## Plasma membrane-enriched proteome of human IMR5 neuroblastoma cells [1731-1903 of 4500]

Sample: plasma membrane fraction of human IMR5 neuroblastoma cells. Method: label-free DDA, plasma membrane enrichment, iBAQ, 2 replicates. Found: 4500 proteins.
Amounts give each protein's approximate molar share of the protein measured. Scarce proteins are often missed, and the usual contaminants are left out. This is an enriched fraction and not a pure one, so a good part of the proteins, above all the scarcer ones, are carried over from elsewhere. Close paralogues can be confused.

PSMD1 – 26S proteasome non-ATPase regulatory subunit 1 [Q99460] | 48 ppm
KCNK1 – Potassium channel subfamily K member 1 [O00180] | 48 ppm, usual location: cell membrane and recycling endosome
PICALM – Phosphatidylinositol-binding clathrin assembly protein [Q13492] | 48 ppm, usual location: cell membrane and membrane
ITM2B – Integral membrane protein 2B [Q9Y287] | 48 ppm, usual location: Golgi and cell membrane
RAP2A – Ras-related protein Rap-2a [P10114] | 48 ppm, usual location: midbody and cell projection
TIMM21 – Mitochondrial import inner membrane translocase subunit Tim21 [Q9BVV7] | 48 ppm, usual location: mitochondrion
RAB24 – Ras-related protein Rab-24 [Q969Q5] | 48 ppm, usual location: cytoplasm and cytosol
TRIM28 – Transcription intermediary factor 1-beta [Q13263] | 48 ppm, usual location: nucleus
CYFIP1 – Cytoplasmic FMR1-interacting protein 1 [Q7L576] | 48 ppm, usual location: cytoplasm and perinuclear region
AP1B1 – AP-1 complex subunit beta-1 [Q10567] | 48 ppm, usual location: Golgi and cytoplasmic vesicle
PSMC3 – 26S proteasome regulatory subunit 6A [P17980] | 48 ppm, usual location: cytoplasm and nucleus
FARSB – Phenylalanine--tRNA ligase beta subunit [Q9NSD9] | 47 ppm, usual location: cytoplasm
PET100 – Protein PET100 homolog, mitochondrial [P0DJ07] | 47 ppm, usual location: membrane and mitochondrion
HEXB – Beta-hexosaminidase subunit beta [P07686] | 47 ppm, usual location: lysosome and cytoplasmic vesicle
SHOC2 – Leucine-rich repeat protein SHOC-2 [Q9UQ13] | 47 ppm, usual location: cytoplasm and nucleus
NACA – Nascent polypeptide-associated complex subunit alpha, muscle-specific form [E9PAV3] | 47 ppm, usual location: cytoplasm and nucleus
MT-ND1 – NADH-ubiquinone oxidoreductase chain 1 [P03886] | 47 ppm, usual location: mitochondrion
TMEM59 – Transmembrane protein 59 [Q9BXS4] | 47 ppm, usual location: late endosome membrane and lysosome
CAMK2D – Calcium/calmodulin-dependent protein kinase type II subunit delta [Q13557] | 47 ppm, usual location: cell membrane and sarcolemma
EIF3G – Eukaryotic translation initiation factor 3 subunit G [O75821] | 47 ppm, usual location: cytoplasm and nucleus
LEPROT – Leptin receptor gene-related protein [O15243] | 47 ppm, usual location: Golgi and endosome membrane
CSNK2A2 – Casein kinase II subunit alpha' [P19784] | 47 ppm, usual location: nucleus and cytoplasm
SARM1 – NAD(+) hydrolase SARM1 [Q6SZW1] | 47 ppm, usual location: cytoplasm and cell projection
YIPF1 – Protein YIPF1 [Q9Y548] | 46 ppm, usual location: Golgi and late endosome membrane
CORO1B – Coronin-1B [Q9BR76] | 46 ppm, usual location: cytoplasm and cytoskeleton
PSMD7 – 26S proteasome non-ATPase regulatory subunit 7 [P51665] | 46 ppm
RAC3 – Ras-related C3 botulinum toxin substrate 3 [P60763] | 46 ppm, usual location: cytoplasm and endomembrane system
GNL3 – Guanine nucleotide-binding protein-like 3 [Q9BVP2] | 46 ppm, usual location: nucleus and nucleolus
MRPL13 – Large ribosomal subunit protein uL13m [Q9BYD1] | 46 ppm, usual location: mitochondrion
LPGAT1 – Acyl-CoA:lysophosphatidylglycerol acyltransferase 1 [Q92604] | 46 ppm, usual location: endoplasmic reticulum
BUB3 – Mitotic checkpoint protein BUB3 [O43684] | 46 ppm, usual location: nucleus and chromosome
HYAL2 – Hyaluronidase-2 [Q12891] | 46 ppm, usual location: cell membrane
ITGA4 – Integrin alpha-4 [P13612] | 46 ppm, usual location: membrane
CIRBP – Cold-inducible RNA-binding protein [Q14011] | 46 ppm, usual location: nucleus and nucleoplasm
CDK6 – Cyclin-dependent kinase 6 [Q00534] | 46 ppm, usual location: cytoplasm and nucleus
ZC3HAV1 – Zinc finger CCCH-type antiviral protein 1 [Q7Z2W4] | 46 ppm, usual location: cytoplasm and nucleus
FUT8 – Alpha-(1,6)-fucosyltransferase [Q9BYC5] | 46 ppm, usual location: Golgi
ACSL4 – Long-chain-fatty-acid--CoA ligase 4 [O60488] | 46 ppm, usual location: mitochondrion and peroxisome
KDSR – 3-ketodihydrosphingosine reductase [Q06136] | 46 ppm, usual location: endoplasmic reticulum
COPB1 – Coatomer subunit beta [P53618] | 46 ppm, usual location: cytoplasm and Golgi
SCFD2 – Sec1 family domain-containing protein 2 [Q8WU76] | 45 ppm
SLC38A10 – Solute carrier family 38 member 10 [Q9HBR0] | 45 ppm, usual location: membrane
SH3GL1 – Endophilin-A2 [Q99961] | 45 ppm, usual location: cytoplasm and early endosome membrane
CLU – Clusterin [P10909] | 45 ppm, usual location: secreted and cytoplasm
SNRNP40 – U5 small nuclear ribonucleoprotein 40 kDa protein [Q96DI7] | 45 ppm, usual location: nucleus
TIMM17A – Mitochondrial import inner membrane translocase subunit Tim17-A [Q99595] | 45 ppm, usual location: mitochondrion
GET3 – ATPase GET3 [O43681] | 45 ppm, usual location: cytoplasm and endoplasmic reticulum
MRPL4 – Large ribosomal subunit protein uL4m [Q9BYD3] | 45 ppm, usual location: mitochondrion
SOAT1 – Sterol O-acyltransferase 1 [P35610] | 45 ppm, usual location: endoplasmic reticulum
PLOD3 – Multifunctional procollagen lysine hydroxylase and glycosyltransferase LH3 [O60568] | 45 ppm, usual location: rough endoplasmic reticulum and endoplasmic reticulum
IDH2 – Isocitrate dehydrogenase [NADP], mitochondrial [P48735] | 45 ppm, usual location: mitochondrion
SEC23B – Protein transport protein Sec23B [Q15437] | 45 ppm, usual location: cytoplasmic vesicle and copii-coated vesicle membrane
EXD2 – Exonuclease 3'-5' domain-containing protein 2 [Q9NVH0] | 45 ppm, usual location: mitochondrion and nucleus
INPP5A – Inositol polyphosphate-5-phosphatase A [Q14642] | 45 ppm, usual location: cell membrane and cell projection
DAG1 – Dystroglycan 1 [Q14118] | 44 ppm, usual location: secreted and extracellular space
USP5 – Ubiquitin carboxyl-terminal hydrolase 5 [P45974] | 44 ppm, usual location: cytoplasm and stress granule
BRIX1 – Ribosome biogenesis protein BRX1 homolog [Q8TDN6] | 44 ppm, usual location: nucleus and nucleolus
KIF5B – Kinesin-1 heavy chain [P33176] | 44 ppm, usual location: cytoplasm and cytoskeleton
PFAS – Phosphoribosylformylglycinamidine synthase [O15067] | 44 ppm, usual location: cytoplasm
MAP4K4 – Mitogen-activated protein kinase kinase kinase kinase 4 [O95819] | 44 ppm, usual location: cytoplasm
HNRNPF – Heterogeneous nuclear ribonucleoprotein F [P52597] | 44 ppm, usual location: nucleus and nucleoplasm
DOLPP1 – Dolichyldiphosphatase 1 [Q86YN1] | 44 ppm, usual location: endoplasmic reticulum
PKP4 – Plakophilin-4 [Q99569] | 44 ppm, usual location: cell junction and desmosome
DNAJC19 – Mitochondrial import inner membrane translocase subunit TIM14 [Q96DA6] | 44 ppm, usual location: mitochondrion
ACAA1 – 3-ketoacyl-CoA thiolase, peroxisomal [P09110] | 44 ppm, usual location: peroxisome
TMEM245 – Transmembrane protein 245 [Q9H330] | 43 ppm, usual location: membrane
ECSIT – Evolutionarily conserved signaling intermediate in Toll pathway, mitochondrial [Q9BQ95] | 43 ppm, usual location: cytoplasm and nucleus
SLC33A1 – Acetyl-coenzyme A transporter 1 [O00400] | 43 ppm, usual location: endoplasmic reticulum
SF3B6 – Splicing factor 3B subunit 6 [Q9Y3B4] | 43 ppm, usual location: nucleus
PSMD4 – 26S proteasome non-ATPase regulatory subunit 4 [P55036] | 43 ppm
ABCB11 – Bile salt export pump [O95342] | 43 ppm, usual location: apical cell membrane and recycling endosome membrane
DTNA – Dystrobrevin alpha [Q9Y4J8] | 43 ppm, usual location: cytoplasm and synapse
MGAT5 – Alpha-1,6-mannosylglycoprotein 6-beta-N-acetylglucosaminyltransferase A [Q09328] | 43 ppm, usual location: Golgi and secreted
RRAS2 – Ras-related protein R-Ras2 [P62070] | 43 ppm, usual location: cell membrane and Golgi
ZDHHC18 – Palmitoyltransferase ZDHHC18 [Q9NUE0] | 43 ppm, usual location: Golgi
LRRC1 – Leucine-rich repeat-containing protein 1 [Q9BTT6] | 43 ppm, usual location: cytoplasm and membrane
DIP2B – Disco-interacting protein 2 homolog B [Q9P265] | 43 ppm, usual location: cell projection and dendrite
RETREG2 – Reticulophagy regulator 2 [Q8NC44] | 42 ppm, usual location: endoplasmic reticulum
ANKLE2 – Ankyrin repeat and LEM domain-containing protein 2 [Q86XL3] | 42 ppm, usual location: endoplasmic reticulum
SLC19A1 – Reduced folate transporter [P41440] | 42 ppm, usual location: cell membrane and apical cell membrane
MTCL3 – Microtubule cross-linking factor 3 [Q5TF21] | 42 ppm, usual location: membrane
CPOX – Oxygen-dependent coproporphyrinogen-III oxidase, mitochondrial [P36551] | 42 ppm, usual location: mitochondrion
SCO2 – Protein SCO2 homolog, mitochondrial [O43819] | 42 ppm, usual location: mitochondrion
RO60 – RNA-binding protein RO60 [P10155] | 42 ppm, usual location: cytoplasm
SRRT – Serrate RNA effector molecule homolog [Q9BXP5] | 42 ppm, usual location: nucleus and nucleoplasm
MRPL2 – Large ribosomal subunit protein uL2m [Q5T653] | 42 ppm, usual location: mitochondrion
SLC25A17 – Peroxisomal membrane protein PMP34 [O43808] | 42 ppm, usual location: cytoplasm and peroxisome
BORCS7 – BLOC-1-related complex subunit 7 [Q96B45] | 42 ppm, usual location: lysosome
XPO5 – Exportin-5 [Q9HAV4] | 42 ppm, usual location: nucleus and cytoplasm
TRAM1 – Translocating chain-associated membrane protein 1 [Q15629] | 42 ppm, usual location: endoplasmic reticulum
SMPD4 – Sphingomyelin phosphodiesterase 4 [Q9NXE4] | 42 ppm, usual location: endoplasmic reticulum and Golgi
HSPA4L – Heat shock 70 kDa protein 4L [O95757] | 42 ppm, usual location: cytoplasm and nucleus
DDX17 – Probable ATP-dependent RNA helicase DDX17 [Q92841] | 42 ppm, usual location: nucleus and nucleolus
GADD45GIP1 – Large ribosomal subunit protein mL64 [Q8TAE8] | 42 ppm, usual location: mitochondrion and nucleus
CGREF1 – Cell growth regulator with EF hand domain protein 1 [Q99674] | 42 ppm, usual location: secreted
SRSF11 – Serine/arginine-rich splicing factor 11 [Q05519] | 41 ppm, usual location: nucleus
LMBR1 – Limb region 1 protein homolog [Q8WVP7] | 41 ppm, usual location: membrane
PAK2 – Serine/threonine-protein kinase PAK 2 [Q13177] | 41 ppm, usual location: cytoplasm and nucleus
TPD52 – Tumor protein D52 [P55327] | 41 ppm
PRKAR2A – cAMP-dependent protein kinase type II-alpha regulatory subunit [P13861] | 41 ppm, usual location: cytoplasm and cell membrane
FERMT2 – Fermitin family homolog 2 [Q96AC1] | 41 ppm, usual location: cytoplasm and cell cortex
AP1AR – AP-1 complex-associated regulatory protein [Q63HQ0] | 41 ppm, usual location: Golgi and late endosome
GRN – Progranulin [P28799] | 41 ppm, usual location: secreted and lysosome
COA6 – Cytochrome c oxidase assembly factor 6 homolog [Q5JTJ3] | 41 ppm, usual location: mitochondrion
PRMT5 – Protein arginine N-methyltransferase 5 [O14744] | 41 ppm, usual location: cytoplasm and nucleus
PCNA – Proliferating cell nuclear antigen [P12004] | 41 ppm, usual location: nucleus
NCR3LG1 – Natural cytotoxicity triggering receptor 3 ligand 1 [Q68D85] | 41 ppm, usual location: cell membrane
EPB41L5 – Band 4.1-like protein 5 [Q9HCM4] | 41 ppm, usual location: cytoplasm and cell junction
LAMB1 – Laminin subunit beta-1 [P07942] | 41 ppm, usual location: secreted and extracellular space
ALG6 – Dolichyl pyrophosphate Man9GlcNAc2 alpha-1,3-glucosyltransferase [Q9Y672] | 41 ppm, usual location: endoplasmic reticulum
SEC61A2 – Protein transport protein Sec61 subunit alpha isoform 2 [Q9H9S3] | 41 ppm, usual location: endoplasmic reticulum
TMEM38B – Trimeric intracellular cation channel type B [Q9NVV0] | 41 ppm, usual location: endoplasmic reticulum
PYGB – Glycogen phosphorylase, brain form [P11216] | 40 ppm
TXNL1 – Thioredoxin-like protein 1 [O43396] | 40 ppm, usual location: cytoplasm and nucleus
PLIN3 – Perilipin-3 [O60664] | 40 ppm, usual location: lipid droplet and endosome membrane
CTDSP1 – Carboxy-terminal domain RNA polymerase II polypeptide A small phosphatase 1 [Q9GZU7] | 40 ppm, usual location: nucleus
TLN1 – Talin-1 [Q9Y490] | 40 ppm, usual location: cell projection and ruffle membrane
SNRNP200 – U5 small nuclear ribonucleoprotein 200 kDa helicase [O75643] | 40 ppm, usual location: nucleus
BROX – BRO1 domain-containing protein BROX [Q5VW32] | 40 ppm, usual location: nucleus
PTPRG – Receptor-type tyrosine-protein phosphatase gamma [P23470] | 40 ppm, usual location: membrane
DCTN4 – Dynactin subunit 4 [Q9UJW0] | 40 ppm, usual location: cytoplasm and cytoskeleton
SEL1L – Protein sel-1 homolog 1 [Q9UBV2] | 40 ppm, usual location: endoplasmic reticulum
LMBRD1 – Lysosomal cobalamin transport escort protein LMBD1 [Q9NUN5] | 40 ppm, usual location: endoplasmic reticulum and lysosome
FBXL20 – F-box/LRR-repeat protein 20 [Q96IG2] | 40 ppm, usual location: cytoplasm
PTP4A3 – Protein tyrosine phosphatase type IVA 3 [O75365] | 40 ppm, usual location: cell membrane and early endosome
PDHB – Pyruvate dehydrogenase E1 component subunit beta, mitochondrial [P11177] | 40 ppm, usual location: mitochondrion
HDAC2 – Histone deacetylase 2 [Q92769] | 40 ppm, usual location: nucleus and cytoplasm
RRM1 – Ribonucleoside-diphosphate reductase large subunit [P23921] | 40 ppm, usual location: cytoplasm
EIF2B5 – Translation initiation factor eIF2B subunit epsilon [Q13144] | 40 ppm, usual location: cytoplasm and cytosol
TIMM44 – Mitochondrial import inner membrane translocase subunit TIM44 [O43615] | 40 ppm, usual location: mitochondrion
FKBP1A – Peptidyl-prolyl cis-trans isomerase FKBP1A [P62942] | 40 ppm, seen in 1 of 2, usual location: cytoplasm and cytosol
PSIP1 – PC4 and SFRS1-interacting protein [O75475] | 39 ppm, usual location: nucleus
MFN1 – Mitofusin-1 [Q8IWA4] | 39 ppm, usual location: mitochondrion and cytoplasm
ACVR2B – Activin receptor type-2B [Q13705] | 39 ppm, usual location: cell membrane
TMX4 – Thioredoxin-related transmembrane protein 4 [Q9H1E5] | 39 ppm, usual location: nucleus and endoplasmic reticulum
MANBAL – Protein MANBAL [Q9NQG1] | 39 ppm, usual location: membrane
DEK – Protein DEK [P35659] | 39 ppm, usual location: nucleus
FEN1 – Flap endonuclease 1 [P39748] | 39 ppm, usual location: nucleus and nucleolus
DNAJC9 – DnaJ homolog subfamily C member 9 [Q8WXX5] | 39 ppm, usual location: nucleus and cytoplasm
B3GALT6 – Beta-1,3-galactosyltransferase 6 [Q96L58] | 39 ppm, usual location: Golgi
UBE2J2 – Ubiquitin-conjugating enzyme E2 J2 [Q8N2K1] | 39 ppm, usual location: endoplasmic reticulum
ABHD6 – Monoacylglycerol lipase ABHD6 [Q9BV23] | 39 ppm, usual location: late endosome membrane and lysosome
GPM6A – Neuronal membrane glycoprotein M6-a [P51674] | 39 ppm, usual location: cell membrane and cell projection
OLA1 – Obg-like ATPase 1 [Q9NTK5] | 39 ppm, usual location: cytoplasm and nucleus
MARS1 – Methionine--tRNA ligase, cytoplasmic [P56192] | 39 ppm, usual location: cytoplasm and cytosol
GABARAPL2 – Gamma-aminobutyric acid receptor-associated protein-like 2 [P60520] | 39 ppm, usual location: cytoplasmic vesicle and autophagosome
ABRACL – Costars family protein ABRACL [Q9P1F3] | 39 ppm, seen in 1 of 2
COPS3 – COP9 signalosome complex subunit 3 [Q9UNS2] | 39 ppm, usual location: cytoplasm and nucleus
CNTNAP2 – Contactin-associated protein-like 2 [Q9UHC6] | 39 ppm, usual location: membrane and cell projection
MCM3 – DNA replication licensing factor MCM3 [P25205] | 38 ppm, usual location: nucleus and chromosome
SMN1 – Survival motor neuron protein [Q16637] | 38 ppm, usual location: nucleus and gem
B4GAT1 – Beta-1,4-glucuronyltransferase 1 [O43505] | 38 ppm, usual location: Golgi
REEP2 – Receptor expression-enhancing protein 2 [Q9BRK0] | 38 ppm, usual location: membrane
SLC15A4 – Solute carrier family 15 member 4 [Q8N697] | 38 ppm, usual location: lysosome and endosome membrane
NHSL2 – NHS-like protein 2 [Q5HYW2] | 38 ppm
BLOC1S2 – Biogenesis of lysosome-related organelles complex 1 subunit 2 [Q6QNY1] | 38 ppm, usual location: cytoplasm and cytoskeleton
PNKD – Probable thioesterase PNKD [Q8N490] | 38 ppm, usual location: cell membrane and mitochondrion
AIP – AH receptor-interacting protein [O00170] | 38 ppm, usual location: cytoplasm
FLAD1 – FAD synthase [Q8NFF5] | 38 ppm, usual location: mitochondrion and cytoplasm
LRRC58 – Leucine-rich repeat-containing protein 58 [Q96CX6] | 38 ppm
TXNDC17 – Thioredoxin domain-containing protein 17 [Q9BRA2] | 38 ppm, usual location: cytoplasm
MMS19 – MMS19 nucleotide excision repair protein homolog [Q96T76] | 38 ppm, usual location: nucleus and cytoplasm
RNF170 – E3 ubiquitin-protein ligase RNF170 [Q96K19] | 38 ppm, usual location: endoplasmic reticulum
SLC9A6 – Sodium/hydrogen exchanger 6 [Q92581] | 38 ppm, usual location: endosome membrane and recycling endosome membrane
TPP2 – Tripeptidyl-peptidase 2 [P29144] | 38 ppm, usual location: cytoplasm and nucleus
SLC38A7 – Sodium-coupled neutral amino acid transporter 7 [Q9NVC3] | 38 ppm, usual location: lysosome and cell projection
DCUN1D3 – DCN1-like protein 3 [Q8IWE4] | 38 ppm, usual location: cell membrane and cytoplasm
COPB2 – Coatomer subunit beta' [P35606] | 38 ppm, usual location: cytoplasm and cytosol
PAQR3 – Progestin and adipoQ receptor family member 3 [Q6TCH7] | 38 ppm, usual location: Golgi
MRPL22 – Large ribosomal subunit protein uL22m [Q9NWU5] | 38 ppm, usual location: mitochondrion
SMS – Spermine synthase [P52788] | 38 ppm
ALDH9A1 – 4-trimethylaminobutyraldehyde dehydrogenase [P49189] | 37 ppm, usual location: cytoplasm and cytosol
ANKRD46 – Ankyrin repeat domain-containing protein 46 [Q86W74] | 37 ppm, usual location: membrane